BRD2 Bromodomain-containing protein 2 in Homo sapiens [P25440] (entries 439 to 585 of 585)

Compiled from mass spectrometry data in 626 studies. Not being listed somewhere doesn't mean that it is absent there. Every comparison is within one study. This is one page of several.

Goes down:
human A549 cells | PR8 virus with NS1 F103/M106 infection vs mock | 2× (n=6)
human A549 lung adenocarcinoma cells | bleomycin (60 ug/mL, 72 h) vs DMSO control | 1.7× (n=5)
human A549-ACE2 cells | SARS-CoV-2 infection (24 h) vs mock | 1.5× (n=4)
human ASC/TERT1 adipose-derived mesenchymal stem cells carrying an empty vector | osteogenic induction for 14 days vs growth medium (day 0), mock control cells | 2.4× (n=3)
brain organoids derived from human induced pluripotent stem cells | prototypic OROV BeAn infection vs mock | 2× (n=3)
brain organoids derived from human induced pluripotent stem cells | novel reassortant OROV infection vs mock | 2× (n=3)
human Calu-3 cells | SARS-CoV-2 infection (24 h) vs mock | 1.4× (n=3)
10-week cortical organoids differentiated from human induced pluripotent stem cells vs human induced pluripotent stem cells (UCLiOO017-A-1 line) | cortical organoids (IDMA medium) vs undifferentiated iPSCs | 1.8× (n=3)
10-week cortical organoids differentiated from human induced pluripotent stem cells vs human induced pluripotent stem cells (UCLiOO017-A-1 line) | cortical organoids (BrainPhys medium) vs undifferentiated iPSCs | 6.5× (n=3)
embryoid bodies differentiated from human HS980 embryonic stem cells vs human HS980 embryonic stem cells | embryoid body differentiation vs undifferentiated stem cells | 1.4× (n=3)
human FreeStyle 293-F (HEK293) suspension cells | AAV5 triple transfection (72 h) vs mock transfection | 1.8× (n=3)
human HEK293 cells | BI03058451 (1 µM, 24 h) vs DMSO | 1.5× (n=3)
human HEK293 cells | cycloheximide (100 µg/ml, 24 h) vs DMSO | 1.7× (n=3)
human HEK293 cells | CC-885 (1 µM, 24 h) vs DMSO | 1.5× (n=3)
human HEK293T cells | cysteine-free medium vs complete medium (24 h) | 1.6× (n=4)
human HL-60 acute myeloid leukemia cells | venetoclax-azacitidine resistant subline vs parental | 1.8× (n=4)
human HMC3 microglial cells | narciclasine (24 h) vs DMSO | 1.7× (n=3)
human HT-1080 fibrosarcoma cells | miR-940 overexpression vs control pre-miR transfection | 1.6× (n=4)
human IMR-32 neuroblastoma cells stably transduced with shRNA lentivirus | PHLDA1 silencing vs control shRNA | 1.6× (n=5)
NP-40-soluble fraction of human IMR90 lung fibroblasts | replicative senescent vs proliferative | 1.6× (n=4)
proliferative early-passage human IMR90 lung fibroblasts | Inflachromene (5 days) vs untreated | 1.6× (n=3)
proliferative early-passage human IMR90 lung fibroblasts | serum starvation (0.01% FBS, 1 day) vs complete medium | 1.6× (n=3)
induced hepatocytes differentiated from human iPSCs in culture vs human induced pluripotent stem cells | induced hepatocytes vs iPSCs, both control | quantified only in iPSC control (n=5)
H9 human embryonic stem cells differentiating into induced neurons by NGN2 induction | day 2 vs day 0 of neuronal differentiation | 1.3× (n=2)
H9 human embryonic stem cells differentiating into induced neurons by NGN2 induction | day 6 vs day 0 of neuronal differentiation | 1.3× (n=2)
H9 human embryonic stem cells differentiating into induced neurons by NGN2 induction | day 8 vs day 0 of neuronal differentiation | 2.2× (n=2)
H9 human embryonic stem cells differentiating into induced neurons by NGN2 induction | day 10 vs day 0 of neuronal differentiation | 2.4× (n=2)
H9 human embryonic stem cells differentiating into induced neurons by NGN2 induction | day 12 vs day 0 of neuronal differentiation | 1.8× (n=2)
human iPSC-derived NGN2-induced glial-free excitatory neurons (igNeurons) differentiated from iPSCs | day 40 neurons vs undifferentiated iPSCs | quantified only in iPSC day 0 (n=3)
human iPSC-derived cells carrying doxycycline-inducible NGN2, cultured feeder-free | day 7 of neuronal induction vs undifferentiated iPSCs | 2.6× (n=3)
human iPSC-derived cells carrying doxycycline-inducible NGN2, cultured feeder-free | day 14 of neuronal induction vs undifferentiated iPSCs | 3.5× (n=3)
human iPSC-derived cardiomyocytes | day 60 vs day 5 of maturation, cTnC D65A mutant | 2.7× (n=3)
human iPSC-derived endothelial cells vs human induced pluripotent stem cells | iPSC-derived endothelial cells (day 21) vs undifferentiated iPSCs | 3× (n=3)
human induced pluripotent stem cells differentiated into keratinocytes in culture | day 17 of differentiation vs day 0 | 2.5× (n=5)
human KOLF2.1J iPSCs differentiated into neurons in culture | day 7 of neuronal differentiation vs undifferentiated iPSCs | 1.7× (n=5)
human KOLF2.1J iPSCs differentiated into neurons in culture | day 10 of neuronal differentiation vs undifferentiated iPSCs | 1.9× (n=5)
human KOLF2.1J iPSCs differentiated into neurons in culture | day 14 of neuronal differentiation vs undifferentiated iPSCs | 1.8× (n=5)
human KOLF2.1J iPSCs differentiated into neurons in culture | day 21 of neuronal differentiation vs undifferentiated iPSCs | 1.7× (n=5)
human KOLF2.1J iPSCs differentiated into neurons in culture | day 28 of neuronal differentiation vs undifferentiated iPSCs | 2.4× (n=5)
human Ff-I01 iPSCs differentiated into hepatocyte-like cells in 2D culture | day 17 of differentiation vs day 0 iPSCs | 2.5× (n=2)
human Ff-I01 iPSCs differentiated into hepatocyte-like cells in 2D culture | day 21 of differentiation vs day 0 iPSCs | 3.4× (n=3)
human jejunal enteroids derived from adult stem cells | basal-out suspension culture vs Matrigel culture, both in differentiation medium for 6 days | 2.4× (n=4)
human jejunal enteroids derived from adult stem cells | apical-out suspension culture vs Matrigel culture, both in differentiation medium for 6 days | 4.8× (n=4)
human K029A melanoma cells | chronic BRAF-inhibitor resistant vs parental, both DMSO-treated | 1.3× (n=3)
NP-40-soluble proteins of human K562 cells | heat shock (0 h recovery) vs mock shock | 1.3× (n=3)
immortalized human KM155C25 skeletal muscle satellite cells | differentiation day 2 (48 h) vs proliferating myoblasts (day -1) | 1.4× (n=3)
immortalized human KM155C25 skeletal muscle satellite cells | differentiation day 3 (72 h) vs proliferating myoblasts (day -1) | 1.5× (n=3)
immortalized human KM155C25 skeletal muscle satellite cells | differentiation day 4 (96 h) vs proliferating myoblasts (day -1) | 1.5× (n=3)
human LNCaP cells grown in charcoal-stripped serum medium | 10 nM R1881 vs ethanol vehicle | 1.6× (n=3)
human LUHMES cells differentiated towards neurons in culture | day 15 of differentiation vs day 0, wild type | 2.4× (n=3)
human MDA-MB-231 breast cancer cells | palbociclib (7 days) vs DMSO, in serum-containing medium | 1.9× (n=2)
human MDA-MB-231 breast cancer cells | palbociclib (7 days) vs DMSO, serum-free medium for the last 24 h | 1.7× (n=3)
human MV4-11 leukemia cells | PROTAC 43 pretreatment vs DMSO pretreatment, both followed by a1dj (10 nM, 2 h) | 4.2× (n=4)
human OVCAR3 ovarian cancer cells | wheldone (1 µM, 24 h) vs DMSO | 1.5× (n=3)
pancreatic cells differentiated in vitro from human embryonic stem cell line HUES8 | day 59 duct-like organoids vs day 13 pancreatic progenitors | 1.5× (n=3)
human PaTu-8902 pancreatic cancer cells | 5 uM brequinar (7 days) vs DMSO | 1.3× (n=3)
primary proximal tubular epithelial cells cultured from human kidney | hypoxia (1% O2, 24 h) vs normoxia (20% O2, 24 h) | 1.4× (n=3)
human ReNcell neural stem cells differentiated into neurons | day 8 vs day 0 of neuronal induction, 2D culture | 2× (n=2)
human ReNcell neural stem cells differentiated into neurons | day 18 vs day 0 of neuronal induction, 2D culture | 1.9× (n=2)
human ReNcell neural stem cells differentiated into neurons | day 18 vs day 0 of neuronal induction, 3D culture | 1.9× (n=2)
human SH-SY5Y neuroblastoma cells | differentiation for 10 days vs undifferentiated, wild type | 1.6× (n=3)
human SUM159 breast cancer cells | MZ1-resistant vs parental | 2.6× (n=4)
human THP-1 cells | Semliki Forest virus infection vs mock | 2× (n=4)
PMA-differentiated human THP-1 macrophages | MVA infection (12 h) vs mock-infected (12 h) | 1.3× (n=2)
human U1 promonocytic cells latently infected with HIV-1 | DON vs untreated | 1.4× (n=3)
human U1 promonocytic cells latently infected with HIV-1 | DON plus prostratin vs untreated | 1.4× (n=3)
chromatin fraction of human U2OS cells | H2O2 (20 min) vs untreated | 2.2× (n=4)
chromatin fraction of human U2OS cells | H2O2 (60 min) vs untreated | 2× (n=4)
human U937 promonocytic cells | DON vs untreated | 1.7× (n=3)
human U937 promonocytic cells | DON plus prostratin vs untreated | 1.7× (n=3)

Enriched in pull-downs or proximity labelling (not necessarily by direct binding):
RIME pull-downs from human 42D enzalutamide-resistant prostate cancer cells | ARNTL pull-down vs IgG, enzalutamide-resistant 42D cells | quantified only in ARNTL 42D (n=4)
streptavidin pull-downs of biotinylated proteins from human A549 cells expressing BRD9-TurboID vs streptavidin pull-downs of biotinylated proteins from human A549 cells expressing mCherry-TurboID | BRD9-TurboID vs mCherry-TurboID control | 20× (n=3)
JQ1 probe pull-downs from human cells | JQ1 probe with activator vs JQ1 probe with competitor | 6.7× (n=4)
JQ1 probe pull-downs from human cells | positive JQ1 probe vs negative JQ1 probe, both with activator | 12× (n=4)
streptavidin pull-downs of biotinylated proteins from fixed human cultured cells | XIST RNA FISH+ labeling vs control | 2.2× (n=3)
BioID streptavidin pull-downs of BirA*-ARGLU1 from human Flp-In T-REx 293 cells vs streptavidin pull-downs of BirA* control from human Flp-In T-REx 293 cells | BirA*-ARGLU1 pull-down vs BirA* alone, both vehicle-treated | quantified only in ARGLU1 vehicle (n=2)
streptavidin pull-downs of biotinylated proteins from human HEK293 Flp-In T-REx cells expressing FLAG-TurboID constructs | full-length RNPS1-TurboID vs NLS-TurboID control | quantified only in RNPS1 full-length (n=4)
streptavidin pull-downs from human HEK293 cells | EHMT2-BirA*Flag pull-down vs BirA*Flag alone | 4.7× (n=3)
streptavidin pull-downs from human HEK293 cells | tLT330-BirA*Flag pull-down vs BirA*Flag alone | 3.5× (n=3)
pull-downs with recombinant AMP-Rlig1 from lysates of human HEK293 Rlig1-knockout cells vs pull-downs with beads alone from lysates of human HEK293 Rlig1-knockout cells | AMP-Rlig1 pull-down vs bead control, menadione-treated cells | 4.4× (n=3)
pull-downs with recombinant K57A-Rlig1 from lysates of human HEK293 Rlig1-knockout cells vs pull-downs with beads alone from lysates of human HEK293 Rlig1-knockout cells | K57A-Rlig1 pull-down vs bead control, menadione-treated cells | 7.1× (n=3)
anti-GFP chromatin pull-downs from human HEK293T cells with doxycycline-induced GFP-tagged protein | ZBTB11-GFP pull-down vs GFP alone | quantified only in ZBTB11-GFP (n=2)
anti-GFP chromatin pull-downs from human HEK293T cells with doxycycline-induced GFP-tagged protein | ZBTB7A-GFP pull-down vs GFP alone | quantified only in ZBTB7A-GFP (n=2)
Af1521 macrodomain pull-downs from human HEK293T cells expressing YFP-PARP14 vs empty control-bead pull-downs from human HEK293T cells expressing YFP-PARP14 | Af1521 beads vs empty beads, with wild-type PARP14 expressed | 11× (n=5, technical repeats)
Af1521 macrodomain pull-downs from human HEK293T cells expressing YFP-PARP14 vs empty control-bead pull-downs from human HEK293T cells expressing YFP-PARP14 | Af1521 beads vs empty beads, with macrodomain 1 mutant PARP14 expressed | 7.2× (n=5, technical repeats)
NME1 pull-downs from human HEK293T cell lysate | oligo-pS94-NME1 bait vs unphosphorylated NME1 bait | 2.1× (n=4, technical repeats)
streptavidin pull-downs of biotinylated proteins from live human HEK293T cells expressing APEX2 constructs | APEX2-lamin A fusion vs free APEX2 | 2.1× (n=4)
RIME pull-downs from human LNCaP prostate cancer cells | ARNTL pull-down vs IgG, cells in FBS | quantified only in ARNTL FBS (n=4)
RIME pull-downs from human LNCaP prostate cancer cells | ARNTL pull-down vs IgG, cells treated with enzalutamide for 48 h | quantified only in ARNTL enzalutamide (n=4)
anti-Flag BAR pull-downs from human MCF7-Tet-Off cells with inducible ERα-Flag | ERα-Flag BAR without doxycycline vs with doxycycline (ERα-Flag silenced) | 6.2× (n=3)
BAR pull-downs from human MCF7 cells | ERα BAR vs no-primary-antibody control | quantified only in ERα BAR (n=3)
His6-tagged bait pull-downs on m-IMAC columns from human MCF-7 cell lysate | His6-Max pull-down vs His6-GFP control pull-down | 6× (n=3, technical repeats)
RIME pull-downs from human OCI-Ly7 lymphoma cells | anti-PCGF6 pull-down vs rabbit IgG, DMSO-treated cells | quantified only in PCGF6 DMSO (n=4)
GFP-Trap pull-downs from transfected human RPE-1 cells | LAMTOR1-GFP pull-down vs GFP alone, in USP32 wild-type cells | 13× (n=3)
streptavidin pull-downs of biotinylated proteins from human RPE1 cells stably expressing mCherry-p62 | miniTurbo-mCherry-p62 proximity labelling vs mCherry-p62 without miniTurbo | 2.3× (n=4)
streptavidin pull-downs from human U2OS Flp-In T-REx cells expressing TurboID fusions, induced with tetracycline for 24 h | TurboID-Δ40p53α pull-down vs TurboID alone | quantified only in Δ40p53α (n=3)
RIME chromatin pull-downs from human VCaP cells | SUMO2/3 pull-down vs IgG control pull-down, vehicle-treated | quantified only in SUMO DMSO vehicle (n=3)

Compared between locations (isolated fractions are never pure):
Homo sapiens CD4+ T cells | nucleus vs cytosol, resting cells | 9.9× higher (n=3)
Homo sapiens cultured cells | nucleus vs cytoplasm in mock-infected cells | 170× higher (n=4)
Homo sapiens | fibroblasts vs iPSCs | 1.8× lower (n=3)
Homo sapiens | foreskin fibroblasts vs H9 embryonic stem cells | 1.6× lower (n=3)
Homo sapiens HEK293F cells | nuclear fraction vs cytoplasmic fraction | 12× higher (n=4)
human HEK293T cells expressing cleavable epitope-tagged REEP5 | microsomes vs cell lysate | 1.4× lower (n=3)
human HEK293T cells expressing cleavable epitope-tagged SEC61b | microsomes vs cell lysate | 1.5× lower (n=3)
Homo sapiens | HepG2 cells vs PH5CH hepatocytes | 2× lower (n=3)
Homo sapiens | HUVECs vs iPSCs | 6.1× lower (n=3)
Homo sapiens | hiPS cells vs HEK293 cells, both carrying inducible KRAB-dCas9 | 2.5× lower (n=3)
human neural stem cells | nucleus vs whole cell input | 6.8× higher (n=4)
human neural stem cells | nucleus vs cytosol | 18× higher (n=4)
Homo sapiens | RKO cells vs iPSCs | 1.7× higher (n=3)

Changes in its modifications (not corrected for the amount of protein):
K325 acetylation (P25440): human HAP1 cells | MS-275 (3 µM, 24 h) vs untreated | 1.4× higher (n=3)
K342 acetylation (P25440): human HAP1 cells | MS-275 (3 µM, 24 h) vs untreated | 3× higher (n=3)
K342 acetylation (P25440): human HAP1 cells | HDAC2 knockout with catalytically inactive HDAC2 vs wild type | 1.8× higher (n=3)
K345 acetylation (P25440): human HAP1 cells | MS-275 (3 µM, 24 h) vs untreated | 1.6× higher (n=3)
K345 acetylation (P25440): human JJN3 multiple myeloma cells | KANSL2 knockout vs wild type | 1.4× lower (n=4)
K358 acetylation (P25440): human HAP1 cells | MS-275 (3 µM, 24 h) vs untreated | 1.6× higher (n=3)
K614 acetylation (P25440): human HAP1 cells | MS-275 (3 µM, 6 h) vs untreated | 1.4× higher (n=3)
K614 acetylation (P25440): human HAP1 cells | MS-275 (3 µM, 24 h) vs untreated | 2.8× higher (n=3)
K614 acetylation (P25440): human HAP1 cells | HDAC3 knockout with catalytically inactive HDAC3 vs wild type | 1.3× higher (n=3)
K760 acetylation (P25440): human HAP1 cells | HDAC3 knockout with catalytically inactive HDAC3 vs wild type | 1.6× higher (n=3)
S248 phosphorylation (P25440): human DLD-1 cells | 10% serum (10 min) vs untreated | 1.6× higher (n=4)
S298 phosphorylation (P25440): human pluripotent stem cells differentiating into cerebral organoids | 4 days vs 0 min of differentiation | 1.3× higher (n=4)
S298 phosphorylation (P25440): human pluripotent stem cells differentiating into cerebral organoids | 8 days vs 0 min of differentiation | 1.4× higher (n=4)
S298 phosphorylation (P25440): human U251 glioblastoma cells | 10 µM ALGERNON (72 h) vs untreated | 3.1× lower (n=4)
S298 and/or S301 phosphorylation (P25440): human 59M ovarian cancer cells | CT45 siRNA vs control siRNA, carboplatin | 2.3× higher (n=4)
S298 and/or S301 phosphorylation (P25440): human HMEC-1 microvascular endothelial cells | cardiac progenitor cell EVs (30 min) vs PBS | 1.5× lower (n=3)
S298 and/or S305 phosphorylation (P25440): differentiated human SGBS adipocytes at day 12 | 2 µM rosiglitazone vs solvent control | 6.6× higher (n=4)
S301 phosphorylation (P25440): human U251 glioblastoma cells | 10 µM ALGERNON (72 h) vs untreated | 2.6× lower (n=4)
S320 phosphorylation (P25440): human BL-2 Burkitt lymphoma cells | 30 min anti-IgM stimulation vs unstimulated, both with DMSO solvent | 2.1× higher (n=2)
S320 phosphorylation (P25440): human PANC-1 pancreatic carcinoma cells | vvDD-IL2 vaccinia virus infection vs mock | 2× higher (n=4)
S37 phosphorylation (P25440): human BT-474 cells | 10% serum (10 min) vs untreated | 730× higher (n=4)
S37 phosphorylation (P25440): human DLD-1 cells | 10% serum (10 min) vs untreated | 310× higher (n=4)
S543 phosphorylation (P25440): human HaCaT cells | 10% serum (10 min) vs untreated | 2.1× higher (n=4)
S608 phosphorylation (P25440): human BT-474 cells | 10% serum (10 min) vs untreated | 14× higher (n=4)
S611 phosphorylation (P25440): human BT-474 cells | 10% serum (10 min) vs untreated | 2.4× lower (n=4)
S611 phosphorylation (P25440): human DLD-1 cells | 10% serum (10 min) vs untreated | 11× lower (n=4)
S611 phosphorylation (P25440): human HaCaT cells | 10% serum (10 min) vs untreated | 45× higher (n=4)
S633 phosphorylation (P25440): human RPE1 epithelial cells | DYRK1B-SFB overexpression (doxycycline, 36 h) vs DYRK1B control line | 1.5× lower (n=2)
T6 phosphorylation (P25440): human SW-480 colorectal adenocarcinoma cells | LB-100 (4 µM, 12 h) vs untreated | 4.7× higher (n=4)
T629 and/or S633 phosphorylation (P25440): differentiated human SGBS adipocytes at day 12 | 2 µM rosiglitazone vs solvent control | 2.2× higher (n=4)
Y40 phosphorylation (P25440): human BT-474 cells | 10% serum (10 min) vs untreated | 3.5× higher (n=4)
Y40 phosphorylation (P25440): human cardiac myocytes (HCM) in culture | 10% serum (10 min) vs untreated | 3.5× higher (n=4)
Y40 phosphorylation (P25440): human DLD-1 cells | 10% serum (10 min) vs untreated | 8.7× higher (n=4)
Y40 phosphorylation (P25440): human HaCaT cells | 10% serum (10 min) vs untreated | 25× higher (n=4)
Y40 phosphorylation (P25440): human HepG2 cells | 10% serum (10 min) vs untreated | 5× higher (n=4)
Y40 phosphorylation (P25440): human MIA PaCa-2 cells | 10% serum (10 min) vs untreated | 3.8× higher (n=4)
Y40 phosphorylation (P25440): human ML-1 cells | 10% serum (10 min) vs untreated | 4.6× higher (n=4)